## Arabidopsis thaliana BGLU18 (Beta-D-glucopyranosyl abscisate beta-glucosidase)

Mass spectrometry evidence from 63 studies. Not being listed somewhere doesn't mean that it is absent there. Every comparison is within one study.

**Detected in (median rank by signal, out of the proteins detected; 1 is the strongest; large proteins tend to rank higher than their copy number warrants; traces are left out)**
leaf epidermis [no. 56 of 3700 (1 study)]
leaf epidermis (Arabidopsis thaliana with Fusarium graminearum) [no. 67 of 3600 (1 study)]
embryo [no. 70 of 1900 (1 study)]
shoot [no. 510 of 4400 (5 studies, 45 to 530)]
whole plant [no. 530 of 4600 (5 studies, 160 to 2900)]
seedling [no. 670 of 3800 (16 studies, middle half 300 to 1200)]
rosette [no. 560 of 2500 (5 studies, 210 to 830)]
root [no. 990 of 7100 (4 studies, 910 to 1500)]
leaf [no. 660 of 2600 (13 studies, middle half 180 to 960)]
dry seed [no. 2000 of 2800 (1 study)]
seed [no. 5400 of 7800 (1 study)]

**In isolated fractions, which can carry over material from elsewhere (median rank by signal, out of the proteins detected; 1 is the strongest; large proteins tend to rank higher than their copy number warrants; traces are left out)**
inflorescence, nuclei-enriched extract [no. 6 of 3200 (1 study)]
leaf, membranes [no. 28 of 2600 (1 study)]
chloroplasts [no. 83 of 3700 (1 study)]
leaf, chloroplasts [no. 120 of 1400 (1 study)]
leaf, cell wall [no. 190 of 2300 (1 study)]
leaf, ammonium sulfate fraction [no. 290 of 1300 (1 study)]
leaf apoplast, apoplastic fluid (Arabidopsis thaliana with Albugo candida) [no. 420 of 2000 (1 study)]
shoot, thylakoids [no. 470 of 2600 (1 study)]
leaf apoplast, apoplastic fluid [no. 420 of 1800 (1 study)]
root, plasma membrane [no. 1000 of 4800 (1 study)]

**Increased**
YFP-AFP2 overexpression vs dwa1 dwa2 double mutant, both in dwa1 dwa2 background — dry seeds of Arabidopsis thaliana — quantified only in YFP-AFP2 dwa1 dwa2 (n=3)
cold (5 °C, 7 days) in the dark vs 20 °C at standard light, both with dexamethasone — leaves of hydroponically grown Arabidopsis thaliana Col-0 wild-type plants — 3.2-fold
hypk-3 mutant vs wild type — leaves of Arabidopsis thaliana plants — 2.1-fold (n=3)
48 h white light vs 0 h (etiolated) — whole seedlings of Arabidopsis thaliana Col-0 grown 3 days in the dark — 10-fold (n=3)
72 h white light vs 0 h (etiolated) — whole seedlings of Arabidopsis thaliana Col-0 grown 3 days in the dark — 24-fold (n=3)
96 h white light vs 0 h (etiolated) — whole seedlings of Arabidopsis thaliana Col-0 grown 3 days in the dark — 51-fold (n=3)
150 mM NaCl for 2 days vs untreated, in Col-0 — seedlings of Arabidopsis thaliana Col-0 — 10-fold (n=3)
150 mM NaCl for 2 days vs untreated, in bes1-D — seedlings of Arabidopsis thaliana bes1-D mutant — 18-fold (n=3)
snap33-1 mutant vs wild type — 12-day-old Arabidopsis thaliana seedlings — 8.4-fold (n=3)
lincomycin vs untreated, in Col-0 — 6-day-old Arabidopsis thaliana Col-0 seedlings — 1.8-fold (n=3)
lincomycin vs untreated, in gun1-102 mutant — 6-day-old Arabidopsis thaliana gun1-102 mutant seedlings — 1.8-fold (n=3)
nitrogen starvation vs control with nitrogen — Arabidopsis thaliana Col-0 plants — 3.5-fold (n=4)
nitrogen starvation vs control with nitrogen, in atg5 knockout — Arabidopsis thaliana plants — 3.1-fold (n=4)
nitrogen starvation vs control with nitrogen, in atg7 knockout — Arabidopsis thaliana plants — 2.4-fold (n=4)
nitrogen starvation vs control with nitrogen, in atg8 nine-gene mutant — Arabidopsis thaliana plants — 2.8-fold (n=4)

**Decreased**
amiNAA10 knockdown vs wild type — leaves of Arabidopsis thaliana — 4.4-fold (n=3)
imbibed (48 h) vs after-ripened seeds, monosomal fraction — seeds of Arabidopsis thaliana accession Cvi-0 — 4.8-fold (n=3)
var1-1 mutant vs wild type, at 22 °C — whole Arabidopsis thaliana plants — 2.2-fold (n=3)
var1-1 mutant vs wild type, under cold stress at 12 °C — whole Arabidopsis thaliana plants — 1.7-fold (n=3)

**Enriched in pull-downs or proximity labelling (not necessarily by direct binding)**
NRL5 P335L-miniTurbo pull-down vs promoter-only YFP-miniTurbo, both on control plates — miniTurbo proximity-labelling pull-downs from Arabidopsis thaliana seedlings — 2-fold (n=6)